## ZNHIT3 – Zinc finger HIT domain-containing protein 3 in Homo sapiens

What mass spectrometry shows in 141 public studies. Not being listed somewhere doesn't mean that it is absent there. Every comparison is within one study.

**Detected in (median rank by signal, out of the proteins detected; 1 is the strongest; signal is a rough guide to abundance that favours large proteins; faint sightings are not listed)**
  OPM-2 cells [rank 1500 of 8100 (1 study)]
  LP-1 cells [rank 1600 of 8100 (1 study)]
  colon cancer cells [rank 2600 of 6100 (1 study)]
  mesenchymal stem cells [rank 2900 of 6300 (1 study)]
  melanoma cells [rank 3200 of 7400 (1 study)]
  K029A cells [rank 3100 of 6300 (1 study)]
  HaCaT cells (Homo sapiens with Human alphaherpesvirus 1) [rank 3100 of 5800 (1 study)]
  A431 cells [rank 3800 of 8000 (2 studies, 2500 to 5000)]
  trophectoderm-like cells [rank 4000 of 8600 (1 study)]
  induced pluripotent stem cells [rank 3900 of 7900 (10 studies, middle half 3600 to 4000)]
  lymphoma cell lines [rank 4200 of 9100 (1 study)]
  SK-N-BE(2) cells [rank 3900 of 7600 (1 study)]
  SK-MEL-147 cells [rank 4100 of 8000 (1 study)]
  MDA-MB-231 cells [rank 4000 of 7700 (1 study)]
  A549 cells [rank 3900 of 7300 (3 studies, 3700 to 4700)]
  telencephalic organoids [rank 3500 of 5900 (1 study)]
  OCI-Ly1 cells [rank 4100 of 7900 (1 study)]
  HEK293 cells [rank 4000 of 7300 (11 studies, middle half 3600 to 5100)]
  EGI-1 cells [rank 3600 of 5800 (1 study)]
  embryonic stem cells [rank 4500 of 8900 (3 studies, 4300 to 4900)]
  SW480 cells [rank 4500 of 8500 (3 studies, 3900 to 5500)]
  GP2d cells [rank 4000 of 6700 (1 study)]
  A375 cells [rank 4400 of 8000 (3 studies, 4300 to 5000)]
  HEK293T cells [rank 4100 of 7100 (12 studies, middle half 3300 to 4300)]
  BLM cells [rank 4300 of 7700 (1 study)]
  Huh7 cells [rank 5000 of 10000 (2 studies, 3300 to 6700)]
  Ramos cells [rank 4100 of 6800 (1 study)]
  HCT116 cells [rank 4500 of 8300 (7 studies, 3000 to 5500)]
  RKO cells [rank 4200 of 7100 (2 studies, 4100 to 4400)]
  LNCaP cells [rank 4700 of 8800 (1 study)]
  Flp-In 293 cells [rank 4400 of 7700 (1 study)]
  Jurkat cells [rank 4600 of 8000 (4 studies, 3600 to 6300)]
  U2OS cells [rank 4800 of 8700 (1 study)]
  NCI-H660 cells [rank 5000 of 9500 (1 study)]
  HaCaT cells [rank 4300 of 7100 (2 studies, 3100 to 5600)]
  PANC-1 cells [rank 4800 of 8600 (1 study)]
  THP-1 cells [rank 4200 of 6400 (1 study)]
  CD4+ T cells [rank 4600 of 7700 (2 studies, 4500 to 4800)]
  induced neurons [rank 4600 of 7600 (1 study)]
  cancer cell lines [rank 4500 of 7300 (1 study)]
  MIA PaCa-2 cells [rank 4700 of 7800 (2 studies, 4500 to 4800)]
  OVCAR-8 cells [rank 4300 of 6600 (1 study)]
  SUM159PT cells [rank 4300 of 6400 (1 study)]
  fibroblasts [rank 4700 of 7600 (1 study)]
  HAP1 cells [rank 4900 of 8000 (4 studies, 4100 to 5800)]
  HepG2 cells [rank 4700 of 7500 (2 studies, 4400 to 5100)]
  LPS141 cells [rank 5000 of 8200 (1 study)]
  glioma stem cells [rank 4600 of 7000 (1 study)]
  NCI-H2030 cells [rank 5000 of 7900 (1 study)]
  HT-29 cells [rank 5100 of 8300 (2 studies, 3900 to 6400)]
  SW620 cells [rank 5000 of 7900 (1 study)]
  urothelial cells [rank 4900 of 7500 (1 study)]
  MV4-11 cells [rank 4900 of 7400 (1 study)]
  embryoid bodies [rank 4800 of 7200 (1 study)]
  urothelial cells (Homo sapiens with BK polyomavirus) [rank 5000 of 7500 (1 study)]
  MDA-MB-468 cells [rank 6000 of 11000 (1 study)]
  neural stem cells [rank 5300 of 8400 (2 studies, 4400 to 6200)]
  MCF-7 cells [rank 5200 of 7800 (5 studies, 3700 to 6100)]
  SH-SY5Y cells [rank 5700 of 9400 (2 studies, 5600 to 5800)]
  MEG-01 cells [rank 5100 of 7400 (1 study)]
  prostate cancer cells [rank 5800 of 9600 (1 study)]
  SK-MEL-2 cells [rank 5300 of 8000 (1 study)]
  T-REx-293 cells [rank 5700 of 8900 (1 study)]
  PC-3 cells [rank 5500 of 8300 (2 studies, 5200 to 5700)]
  iPSC-derived cardiomyocytes [rank 6300 of 11000 (1 study)]
  1321N1 cells [rank 6400 of 11000 (1 study)]
  HEK293 Flp-In cells [rank 5700 of 8400 (1 study)]
  HT-1080 cells [rank 5900 of 8900 (1 study)]
  MM.1S cells [rank 5700 of 8300 (1 study)]
  JJN-3 cells [rank 5800 of 8400 (1 study)]
  Flp-In T-REx 293 cells [rank 5800 of 8300 (1 study)]
  foreskin fibroblasts [rank 6000 of 8800 (1 study)]
  LS180 cells [rank 6700 of 11000 (1 study)]
  Merkel cell carcinoma xenograft tumor (Homo sapiens with Mus musculus) [rank 7100 of 11000 (1 study)]
  SK-MEL-28 cells [rank 7300 of 11000 (1 study)]

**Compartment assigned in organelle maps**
  nucleus [U2OS cells, NCI-H1568 cells, Flp-In 293 cells, HEK293 cells]
  high-density nucleosol, including ribosome [HCC827 cells, MCF7 cells, NCI-H322 cells, U251 cells]

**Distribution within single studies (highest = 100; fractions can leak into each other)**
  haematopoietic and lymphoid cancer cell lines 100, autonomic ganglia cancer cell lines 74, urinary tract cancer cells 62, stomach cancer cell lines 60, down to biliary tract cancer cell lines 20
  HCC1937 cells 100, LCC2 cells 97, HCC1954 cells 84, MCF7 cells 75, down to SK-BR-3 cells 50
  embryonic stem cells 100, embryoid bodies 53, foreskin fibroblasts 51
  Jurkat cells 100, SK-MEL-147 cells 81, BLM cells 70, LPS141 cells 52, down to NCI-H1975 cells 30

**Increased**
  DZNep vs vehicle, mock-infected — human A549-ACE2 cells — quantified only in mock DZNep (n=4)
  osteogenic induction for 14 days vs growth medium (day 0), mock control cells — human ASC/TERT1 adipose-derived mesenchymal stem cells carrying an empty vector — 2.9x (n=3)
  EBV infection (2 days) vs uninfected — primary B cells isolated from human peripheral blood and cultured — 2x (n=3)
  EBV infection (4 days) vs uninfected — primary B cells isolated from human peripheral blood and cultured — 1.8x (n=3)
  EBV infection (7 days) vs uninfected — primary B cells isolated from human peripheral blood and cultured — 1.4x (n=3)
  EBV infection (14 days) vs uninfected — primary B cells isolated from human peripheral blood and cultured — 1.3x (n=3)
  EBV infection (28 days) vs uninfected — primary B cells isolated from human peripheral blood and cultured — 1.7x (n=3)
  IFNγ vs untreated — human HAP1 wild-type cells — 1.7x (n=3)
  IFNγ vs untreated, in TAP2 knockout cells — human HAP1 TAP2 knockout cells — 2x (n=3)
  BRG1 knockout after 8 months vs early time point — human HCT116 colorectal cancer cells — 1.3x (n=2)
  MLN4924 (2 µM, 24 h) vs DMSO — human HEK293T cells — 1.6x (n=3)
  MG132 vs DMSO in complete medium — human HEK293T cells — 2.4x (n=4)
  MLN4924 vs DMSO in complete medium — human HEK293T cells — 1.9x (n=4)
  8 uM Bortezomib (4 h) vs untreated, proliferative cells — human IMR90 lung fibroblasts — 1.7x (n=4)
  8 uM Bortezomib (4 h) vs untreated, senescent cells — human IMR90 lung fibroblasts — 1.8x (n=4)
  iPSC 201B7 vs parental dermal fibroblasts — human induced pluripotent stem cells 201B7 vs human dermal fibroblasts HDF1388 in culture — 11x (n=3)
  CD44 siRNA knockdown vs control — human MDA-MB-468 breast cancer cells — 1.8x (n=3)
  hydroxychloroquine vs water control — human MIA PaCa-2 pancreatic cancer cells — quantified only in HCQ (n=3)
  temozolomide for 21 days vs untreated — human U251 glioblastoma cells under continuous temozolomide treatment — 1.6x (n=5)

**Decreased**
  vemurafenib (24 h) vs untreated — human A375 melanoma cells — 1.9x (n=3)
  riboflavin-deficient vs 1 µM riboflavin medium, 144 h — human A375 melanoma cells — 1.6x (n=5)
  gefitinib (48 h) vs untreated, both with control siRNA — human A431 epidermoid carcinoma cells — 1.5x (n=3)
  gefitinib (48 h) vs untreated, both with BCL6 siRNA — human A431 epidermoid carcinoma cells — 1.4x (n=3)
  SARS-CoV-2 infection (24 h) vs mock — human Calu-3 cells — 1.4x (n=3)
  14 days of differentiation (PBS) vs undifferentiated — human neural stem cells differentiated in culture for 14 days vs human neural stem cells in culture — 2.2x (n=3)
  menadione vs untreated — human DU145 prostate cancer cells — 1.7x (n=4)
  embryoid bodies vs iPSCs — embryoid bodies differentiated from human hi12 iPSCs vs human hi12 induced pluripotent stem cells — 1.6x (n=3)
  embryoid body differentiation vs undifferentiated stem cells — embryoid bodies differentiated from human H9 embryonic stem cells vs human H9 embryonic stem cells — 1.6x (n=3)
  embryoid body differentiation vs undifferentiated stem cells — embryoid bodies differentiated from human HS980 embryonic stem cells vs human HS980 embryonic stem cells — 1.9x (n=3)
  late basophilic stage vs proerythroblast/early basophilic stage — FACS-sorted erythroid cells from in vitro differentiation of human CD34+ hematopoietic stem and progenitor cells — 2.8x (n=4)
  5 µM FRB44 vs untreated — patient-derived GNS166 glioma stem cells cultured as adherent neural stem cell cultures — 1.7x (n=4)
  BI03058451 (1 µM, 24 h) vs DMSO — human HEK293 cells — 2x (n=3)
  cycloheximide (100 µg/ml, 24 h) vs DMSO — human HEK293 cells — 2x (n=3)
  CC-885 (1 µM, 24 h) vs DMSO — human HEK293 cells — 2x (n=3)
  COX6B1 knockout vs wild type — human HEK293 cells — 1.7x (n=3)
  ATP5F1B knockout vs wild type — human HEK293 cells — 1.5x (n=3)
  chronic heat stress 39 °C for 1 day vs 37 °C, Hsp90β knockout — human HEK293T cells — 1.6x (n=3)
  chronic heat stress 39 °C for 4 days vs 37 °C, Hsp90β knockout — human HEK293T cells — 1.6x (n=3)
  venetoclax-azacitidine resistant subline vs parental — human HL-60 acute myeloid leukemia cells — 1.6x (n=4)
  PHD2 and GSTP1 double knockout vs control — human HT29 colorectal cancer cells — 1.7x (n=3)
  replicative senescent vs proliferative, both ATP-supplemented — NP-40-insoluble fraction of human IMR90 lung fibroblasts — 1.7x (n=4)
  serum starvation (0.01% FBS, 1 day) vs complete medium — proliferative early-passage human IMR90 lung fibroblasts — 1.8x (n=3)
  induced hepatocytes vs iPSCs, both control — induced hepatocytes differentiated from human iPSCs in culture vs human induced pluripotent stem cells — quantified only in iPSC control (n=5)
  Ngn2-induced neurons (18 days) vs hiPSCs — human hiPSC-derived Ngn2-induced neurons vs human hiPSCs — 30x (n=2)
  day 14 of neuronal induction vs undifferentiated iPSCs — human iPSC-derived cells carrying doxycycline-inducible NGN2, cultured feeder-free — 1.7x (n=3)
  day 17 of differentiation vs day 0 — human induced pluripotent stem cells differentiated into keratinocytes in culture — 3.3x (n=5)
  day 3 of neuronal differentiation vs undifferentiated iPSCs — human KOLF2.1J iPSCs differentiated into neurons in culture — 4.5x (n=5)
  day 7 of neuronal differentiation vs undifferentiated iPSCs — human KOLF2.1J iPSCs differentiated into neurons in culture — 6.4x (n=5)
  day 10 of neuronal differentiation vs undifferentiated iPSCs — human KOLF2.1J iPSCs differentiated into neurons in culture — 6.1x (n=5)
  day 14 of neuronal differentiation vs undifferentiated iPSCs — human KOLF2.1J iPSCs differentiated into neurons in culture — 8x (n=5); this study has 2 more such comparisons
  day 13 of differentiation vs day 0 iPSCs — human Ff-I01 iPSCs differentiated into hepatocyte-like cells in 2D culture — 2x (n=3)
  day 21 of differentiation vs day 0 iPSCs — human Ff-I01 iPSCs differentiated into hepatocyte-like cells in 2D culture — 3.1x (n=3)
  CTL019 CAR-T cells (3 days) vs no CAR-T cells, non-targeting control — human JeKo-1 mantle cell lymphoma cells with CRISPR activation — 1.8x (n=3)
  10-fold excess cysteine vs complete medium (24 h) — human K562 cells — 1.8x (n=4)
  10 nM R1881 vs ethanol vehicle — human LNCaP cells grown in charcoal-stripped serum medium — 2x (n=3)
  compound T (48 h) vs DMSO — human LNCaP cells — 2.4x (n=3)
  TGF-β1 (10 days) vs untreated — human MCF10A cells — 1.5x (n=2)
  STARD7 shRNA knockdown vs control shRNA — human MCF7 breast cancer cells — 1.6x (n=3)
  cisplatin-resistant vs cisplatin-sensitive — human MDA-MB-231 triple-negative breast cancer cells — 1.7x (n=3)
  palbociclib (7 days) vs DMSO, in serum-containing medium — human MDA-MB-231 breast cancer cells — 2.5x (n=2)
  palbociclib (7 days) vs DMSO, serum-free medium for the last 24 h — human MDA-MB-231 breast cancer cells — 1.9x (n=3)
  YKL-06-102 (24 h) vs DMSO — human MM.1S multiple myeloma cells — 1.3x (n=2)
  IFN-γ (48 h) vs no IFN-γ, both with negative control siRNA — human NCI-H1944 lung adenocarcinoma cells — 1.4x (n=3)
  IFN-γ (48 h) vs no IFN-γ, both with PTP4A1 siRNA — human NCI-H1944 lung adenocarcinoma cells — 1.4x (n=3)
  500 nM brequinar (7 days) vs DMSO — human PaTu-8902 pancreatic cancer cells — 1.4x (n=3)
  5 uM brequinar (7 days) vs DMSO — human PaTu-8902 pancreatic cancer cells — 1.5x (n=3)
  compound T (48 h) vs DMSO — human PC3 cells — 3.2x (n=3)
  differentiation for 10 days vs undifferentiated, wild type — human SH-SY5Y neuroblastoma cells — 1.7x (n=3)
  SW620 vs SW480 cells — human SW620 colorectal adenocarcinoma cells vs human SW480 colorectal adenocarcinoma cells — 1.5x (n=3)
  day 60 vs day 40 — intact dorsal forebrain-enriched telencephalic organoids grown from human H9 embryonic stem cells — 1.3x (n=3)
  DON vs untreated — human U937 promonocytic cells — 1.4x (n=3)
  DON plus prostratin vs untreated — human U937 promonocytic cells — 1.4x (n=3)

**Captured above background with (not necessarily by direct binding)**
  ADAR1 p150 wild-type bait vs GFP control bait, interferon treated — tagged-bait pull-downs from human Flp-In T-REx 293 cells — quantified only in p150 WT IFN (n=3)
  K57A-Rlig1 pull-down vs bead control, menadione-treated cells — pull-downs with recombinant K57A-Rlig1 from lysates of human HEK293 Rlig1-knockout cells vs pull-downs with beads alone from lysates of human HEK293 Rlig1-knockout cells — 2.8x (n=3)

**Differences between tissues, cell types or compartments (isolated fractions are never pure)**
  nucleus vs cytosol, resting cells — Homo sapiens CD4+ T cells — 1.9x lower (n=3)
  membrane/organelle fraction vs cytosol, resting cells — Homo sapiens CD4+ T cells — 1.7x lower (n=3)
  foreskin fibroblasts vs HS980 embryonic stem cells — Homo sapiens — 2x lower (n=3)

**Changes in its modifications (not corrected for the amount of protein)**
  S80 phosphorylation (Q15649): activation for 6 h vs unstimulated — human Jurkat T cells — 2x lower (n=3)
  S80 phosphorylation (Q15649): MRTX1257 (24 h) vs DMSO — human MIA PaCa-2 pancreatic cancer cells — 1.6x lower (n=4)
  S80 phosphorylation (Q15649): 2 µM rosiglitazone vs solvent control — differentiated human SGBS adipocytes at day 12 — 5.4x higher (n=4)
  S80 phosphorylation (Q15649): LB-100 (4 µM, 12 h) vs untreated — human SW-480 colorectal adenocarcinoma cells — 1.6x lower (n=4)
  S80 phosphorylation (Q15649): MRTX1257 (72 h) vs DMSO — human SW837 colorectal cancer cells — 1.8x lower (n=4)